Title: Small molecules in raw yellow peach (Prunus persica) flesh by negative-mode reversed-phase LC-MS

Yellow peaches from grocery stores were washed, and the edible part was cut up, freeze-dried and ground. Metabolites were measured by reversed-phase LC-MS in negative ion mode. The aim was to catalogue the chemical make-up of everyday plant foods.

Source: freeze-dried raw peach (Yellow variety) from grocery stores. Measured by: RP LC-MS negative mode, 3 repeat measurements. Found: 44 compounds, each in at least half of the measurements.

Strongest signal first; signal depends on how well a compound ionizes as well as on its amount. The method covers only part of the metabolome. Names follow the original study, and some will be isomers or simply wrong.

1. Citric acid
2. Catechin
3. Pyruvic acid
4. 1-Kestose
5. Aconitic acid
6. 3,4-Dihydroxybenzoic acid
7. Sulfate (tentative)
8. 3-Hydroxydecanoic acid
9. Pantothenic acid
10. Salidroside
11. Epicatechin
12. Abscisic acid
13. 4-Hydroxyphenylpyruvic acid
14. FA 7:0
15. Butyric acid or Isobutyric acid
16. Salicylate glucoside
17. Coumaryl alcohol glucoside
18. FA 8:0
19. Glycerol
20. 2-Methylcitric acid or Homocitric acid
21. Coniferin
22. Galactosylglycerol
23. 3-Hydroxyoctanoic acid
24. Methyl glucopyranoside
25. FA 14:2 (tentative)
26. FA 12:2 (tentative)
27. cis-Urocanic acid
28. Ethyl beta-glucopyranoside
29. 3-Hydroxysebacic acid
30. 4-Hydroxybenzoic acid
31. FA 10:1 (tentative)
32. N-Acetylmethionine
33. Phosphoethanolamine
34. Pantoic acid
35. Xanthosine
36. 3-Hydroxyhexanoic acid
37. O-Sulfotyrosine
38. Thymine
39. N-Acetylphenylalanine | found in 2 of 3
40. Phenylpyruvic acid
41. 3-(3-Amino-3-carboxypropyl)uridine (tentative)
42. FA 22:1 | found in 2 of 3
43. FA 20:2 | found in 2 of 3
44. Octadecanedioic acid | found in 2 of 3

Citric acid dominates the signal, and catechin is prominent, with epicatechin also present; these flavan-3-ols are typical polyphenols of stone fruit. Several phenolic glycosides, including salidroside, coniferin and salicylate glucoside, also appear, along with the plant hormone abscisic acid, which is involved in fruit ripening.